## Saccharomyces cerevisiae ALG5 Dolichyl-phosphate beta-glucosyltransferase [P40350]

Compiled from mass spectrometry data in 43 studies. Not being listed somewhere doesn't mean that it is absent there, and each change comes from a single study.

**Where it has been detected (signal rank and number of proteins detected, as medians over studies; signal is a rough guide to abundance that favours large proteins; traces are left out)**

- cultured cells [#2000 of 3800 (37 studies, middle half 1600 to 2300)]

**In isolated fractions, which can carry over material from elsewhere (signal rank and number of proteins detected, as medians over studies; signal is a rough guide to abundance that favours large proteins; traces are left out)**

- cultured cells, ER membranes, Elo3 immunoisolation [#81 of 2100 (1 study)]
- cultured cells, ER membranes, Rtn1 immunoisolation [#130 of 1600 (1 study)]
- cultured cells, carbonate-washed membranes [#440 of 2900 (1 study)]
- cultured cells, vacuoles [#380 of 2000 (1 study)]
- cultured cells, vacuolar membrane [#640 of 2600 (1 study)]
- cultured cells, 6,000 g pellet [#1000 of 4000 (1 study)]

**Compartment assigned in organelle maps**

- endoplasmic reticulum [yeast cells]

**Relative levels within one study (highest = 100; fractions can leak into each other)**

- fractions of cultured cells: ER membranes, Rtn1 immunoisolation 100, carbonate-washed membranes 18, crude membranes 8, whole 3
- fractions of cultured cells: 6,000 g pellet 100, 3,000 g pellet 94, 1,000 g pellet 63, 12,000 g pellet 44, down to 24,000 g pellet 6

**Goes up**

- whole cells of Saccharomyces cerevisiae strain BY4741 | oleate vs glucose as carbon source | 1.6× (n=4)

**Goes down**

- clarified lysate of Saccharomyces cerevisiae BY4742 cells from log-phase culture | desiccated and rehydrated soluble fraction vs total lysate | 3.6× (n=3)

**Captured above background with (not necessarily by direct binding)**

- GFP-trap pull-downs from Saccharomyces cerevisiae W303 cells | Mcm4-GFP pull-down vs untagged control, both untreated | 2.4× (n=4)

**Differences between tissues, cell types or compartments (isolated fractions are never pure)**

- Saccharomyces cerevisiae cells expressing Elo3 bait grown in SCD complete medium | Elo3-isolated ER membranes vs whole cell lysate | 24× higher (n=3)
- Saccharomyces cerevisiae cells expressing Rtn1 bait grown in SCD complete medium | Rtn1-isolated ER membranes vs whole cell lysate | 19× higher (n=3)